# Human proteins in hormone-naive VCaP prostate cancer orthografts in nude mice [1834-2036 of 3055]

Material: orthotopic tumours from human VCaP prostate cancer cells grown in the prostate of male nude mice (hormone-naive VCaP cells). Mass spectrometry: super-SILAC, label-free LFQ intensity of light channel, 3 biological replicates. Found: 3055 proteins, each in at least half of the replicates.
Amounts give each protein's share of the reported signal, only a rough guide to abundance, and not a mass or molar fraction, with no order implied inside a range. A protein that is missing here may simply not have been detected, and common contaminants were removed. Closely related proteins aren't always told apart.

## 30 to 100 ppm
gene name,name
ABCB7,"Iron-sulfur clusters transporter ABCB7, mitochondrial"
ABCC1,Multidrug resistance-associated protein 1
ACOT7,Cytosolic acyl coenzyme A thioester hydrolase
ADAM9,Disintegrin and metalloproteinase domain-containing protein 9
AFG2A,ATPase family gene 2 protein homolog A
AFG2B,ATPase family gene 2 protein homolog B
AGPS,"Alkyldihydroxyacetonephosphate synthase, peroxisomal"
ANKLE2,Ankyrin repeat and LEM domain-containing protein 2
ANKZF1,tRNA endonuclease ANKZF1
AP2A1,AP-2 complex subunit alpha-1
AP3D1,AP-3 complex subunit delta-1
APPL2,DCC-interacting protein 13-beta
ARHGEF2,Rho guanine nucleotide exchange factor 2
ARID2,AT-rich interactive domain-containing protein 2
ARL6IP5,PRA1 family protein 3
ASMTL,Probable bifunctional dTTP/UTP pyrophosphatase/methyltransferase protein
ATL1,Atlastin-1
ATP6V1C1,V-type proton ATPase subunit C 1
AUP1,Lipid droplet-regulating VLDL assembly factor AUP1
BMS1,Ribosome biogenesis protein BMS1 homolog
BNIP1,Vesicle transport protein SEC20
C3orf38,Uncharacterized protein C3orf38
C8orf82,UPF0598 protein C8orf82
CALU,Calumenin
CASC3,Protein CASC3
CC2D1A,Coiled-coil and C2 domain-containing protein 1A
CCT6A,T-complex protein 1 subunit zeta
CD2BP2,CD2 antigen cytoplasmic tail-binding protein 2
CFAP298,Cilia- and flagella-associated protein 298
CIP2A,Protein CIP2A
CLCC1,Chloride channel CLIC-like protein 1
CNOT9,CCR4-NOT transcription complex subunit 9
COG6,Conserved oligomeric Golgi complex subunit 6
COG8,Conserved oligomeric Golgi complex subunit 8
COL6A1,Collagen alpha-1(VI) chain
COQ6,"Ubiquinone biosynthesis monooxygenase COQ6, mitochondrial"
COX6B1,Cytochrome c oxidase subunit 6B1
CRELD2,Protein disulfide isomerase CRELD2
CRYZL1,Quinone oxidoreductase-like protein 1
CWF19L1,CWF19-like protein 1
CXorf38,Uncharacterized protein CXorf38
DCAKD,Dephospho-CoA kinase domain-containing protein
DDI2,Protein DDI1 homolog 2
DDX28,Probable ATP-dependent RNA helicase DDX28
DDX50,ATP-dependent RNA helicase DDX50
DECR2,"Peroxisomal 2,4-dienoyl-CoA reductase [(3E)-enoyl-CoA-producing]"
DFFB,DNA fragmentation factor subunit beta
DHCR24,Delta(24)-sterol reductase
DKFZp686H16220,Uncharacterized protein DKFZp686H16220
DTD1,D-aminoacyl-tRNA deacylase 1
DUS3L,tRNA-dihydrouridine(47) synthase [NAD(P)(+)]-like
EHD4,EH domain-containing protein 4
EIF3J,Eukaryotic translation initiation factor 3 subunit J
EIF3L,Eukaryotic translation initiation factor 3 subunit L
ELP2,Elongator complex protein 2
EPS15L1,Epidermal growth factor receptor substrate 15-like 1
ERLEC1,Endoplasmic reticulum lectin 1
FAF1,FAS-associated factor 1
FAHD2A/FAHD2B,"Oxaloacetate tautomerase FAHD2A, mitochondrial"
FAM83H,Protein FAM83H
FARP1,"FERM, ARHGEF and pleckstrin domain-containing protein 1"
FOXA1,Hepatocyte nuclear factor 3-alpha
GAA,Lysosomal alpha-glucosidase
GADD45GIP1,Large ribosomal subunit protein mL64
GATAD2A,Transcriptional repressor p66-alpha
GCLM,Glutamate--cysteine ligase regulatory subunit
GFM2,"Ribosome-releasing factor 2, mitochondrial"
GOLGA5,Golgin subfamily A member 5
GOLM2,Protein GOLM2
GRSF1,G-rich sequence factor 1
GUF1,"Translation factor GUF1, mitochondrial"
HAUS5,HAUS augmin-like complex subunit 5
HAX1,HCLS1-associated protein X-1
HDGFL2,Hepatoma-derived growth factor-related protein 2
HEATR5B,HEAT repeat-containing protein 5B
HEBP1,Heme-binding protein 1
HECTD4,Probable E3 ubiquitin-protein ligase HECTD4
HS1BP3,HCLS1-binding protein 3
HSD17B8,(3R)-3-hydroxyacyl-CoA dehydrogenase
HSDL1,Inactive hydroxysteroid dehydrogenase-like protein 1
HTRA2,"Serine protease HTRA2, mitochondrial"
IMPACT,Protein IMPACT
KDM3A,Lysine-specific demethylase 3A
KIFBP,KIF-binding protein
LYRM4,LYR motif-containing protein 4
MACROH2A2,Core histone macro-H2A.2
MAIP1,"m-AAA protease-interacting protein 1, mitochondrial"
MAPK13,Mitogen-activated protein kinase 13
MAT2B,Methionine adenosyltransferase 2 subunit beta
MCFD2,Multiple coagulation factor deficiency protein 2
MED24,Mediator of RNA polymerase II transcription subunit 24
MPZL1,Myelin protein zero-like protein 1
MRPL32,Large ribosomal subunit protein bL32m
MRPL43,Large ribosomal subunit protein mL43
MTMR6,"Phosphatidylinositol-3,5-bisphosphate 3-phosphatase MTMR6"
MTOR,Serine/threonine-protein kinase mTOR
MVB12A,Multivesicular body subunit 12A
NAA10,N-alpha-acetyltransferase 10
NAALADL2,Inactive N-acetylated-alpha-linked acidic dipeptidase-like protein 2
NAGA,Alpha-N-acetylgalactosaminidase
NBN,Nibrin
NDUFAF1,"Complex I intermediate-associated protein 30, mitochondrial"
NDUFB6,NADH dehydrogenase [ubiquinone] 1 beta subcomplex subunit 6
NEMF,Ribosome quality control complex subunit NEMF
NFXL1,NF-X1-type zinc finger protein NFXL1
NIT1,Deaminated glutathione amidase
NOP9,Nucleolar protein 9
NUDT16,U8 snoRNA-decapping enzyme
NUDT8,Mitochondrial coenzyme A diphosphatase NUDT8
OXSM,"3-oxoacyl-[acyl-carrier-protein] synthase, mitochondrial"
PAPSS1,Bifunctional 3'-phosphoadenosine 5'-phosphosulfate synthase 1
PARS2,"Probable proline--tRNA ligase, mitochondrial"
PCM1,Pericentriolar material 1 protein
PDF,"Peptide deformylase, mitochondrial"
PDXP,Chronophin
PEX12,Peroxisome assembly protein 12
PFDN2,Prefoldin subunit 2
PGP,Glycerol-3-phosphate phosphatase
PHAX,Phosphorylated adapter RNA export protein
PIH1D1,PIH1 domain-containing protein 1
PLD3,5'-3' exonuclease PLD3
PLIN2,Perilipin-2
PLOD2,"Procollagen-lysine,2-oxoglutarate 5-dioxygenase 2"
PODXL,Podocalyxin
PPCDC,Phosphopantothenoylcysteine decarboxylase
PPIF,"Peptidyl-prolyl cis-trans isomerase F, mitochondrial"
PPM1A,Protein phosphatase 1A
PPM1B,Protein phosphatase 1B
PPP1R21,Protein phosphatase 1 regulatory subunit 21
PPP4R1,Serine/threonine-protein phosphatase 4 regulatory subunit 1
PRORP,Mitochondrial ribonuclease P catalytic subunit
PRPF39,Pre-mRNA-processing factor 39
PSMB4,Proteasome subunit beta type-4
PSMG1,Proteasome assembly chaperone 1
PTGR2,Prostaglandin reductase 2
PTPN11,Tyrosine-protein phosphatase non-receptor type 11
QPCTL,Glutaminyl-peptide cyclotransferase-like protein
RAB8A,Ras-related protein Rab-8A
RAD23A,UV excision repair protein RAD23 homolog A
RBM27,RNA-binding protein 27
RDH13,Retinol dehydrogenase 13
REPIN1,DNA-binding protein REPIN1
RETREG3,Reticulophagy regulator 3
REXO4,RNA exonuclease 4
RNASET2,Ribonuclease T2
RNF40,E3 ubiquitin-protein ligase BRE1B
RPP38,Ribonuclease P protein subunit p38
RPS19BP1,Active regulator of SIRT1
SBDS,Ribosome maturation protein SBDS
SCAF8,SR-related and CTD-associated factor 8
SCFD2,Sec1 family domain-containing protein 2
SCLY,Selenocysteine lyase
SDSL,Serine dehydratase-like
SEC24D,Protein transport protein Sec24D
SHMT2,"Serine hydroxymethyltransferase, mitochondrial"
SIRT2,NAD-dependent protein deacetylase sirtuin-2
SIRT3,"NAD-dependent protein deacetylase sirtuin-3, mitochondrial"
SLC30A9,"Proton-coupled zinc antiporter SLC30A9, mitochondrial"
SLC43A1,Large neutral amino acids transporter small subunit 3
SMYD5,Protein-lysine N-trimethyltransferase SMYD5
SNX2,Sorting nexin-2
SNX9,Sorting nexin-9
SPINT2,Kunitz-type protease inhibitor 2
STIM1,Stromal interaction molecule 1
SUPT6H,Transcription elongation factor SPT6
SYNE2,Nesprin-2
TACC1,Transforming acidic coiled-coil-containing protein 1
TAGLN2,Transgelin-2
TEFM,"Transcription elongation factor, mitochondrial"
TKFC,Triokinase/FMN cyclase
TMX4,Thioredoxin-related transmembrane protein 4
TNS3,Tensin-3
TOX4,TOX high mobility group box family member 4
TPMT,Thiopurine S-methyltransferase
TPX2,Targeting protein for Xklp2
TREX1,Three-prime repair exonuclease 1
TRIM24,Transcription intermediary factor 1-alpha
TRIP4,Activating signal cointegrator 1
TRMT6,tRNA (adenine(58)-N(1))-methyltransferase non-catalytic subunit TRM6
TTI1,TELO2-interacting protein 1 homolog
TUT1,Speckle targeted PIP5K1A-regulated poly(A) polymerase
TWF1,Twinfilin-1
TWF2,Twinfilin-2
UACA,Uveal autoantigen with coiled-coil domains and ankyrin repeats
UBAP2L,Ubiquitin-associated protein 2-like
UBE3C,Ubiquitin-protein ligase E3C
UFC1,Ubiquitin-fold modifier-conjugating enzyme 1
USP28,Ubiquitin carboxyl-terminal hydrolase 28
USP7,Ubiquitin carboxyl-terminal hydrolase 7
UTP25,U3 small nucleolar RNA-associated protein 25 homolog
UTP3,Something about silencing protein 10
VPS50,Syndetin
WDR12,Ribosome biogenesis protein WDR12
XPNPEP3,Xaa-Pro aminopeptidase 3
ZBTB10,Zinc finger and BTB domain-containing protein 10
ZC2HC1A,Zinc finger C2HC domain-containing protein 1A
ZMYM2,Zinc finger MYM-type protein 2
ZNF616,Zinc finger protein 616
ZNF622,Cytoplasmic 60S subunit biogenesis factor ZNF622
ZNF638,Zinc finger protein 638
ZNF687,Zinc finger protein 687
ZNF740,Zinc finger protein 740
ZZEF1,Zinc finger ZZ-type and EF-hand domain-containing protein 1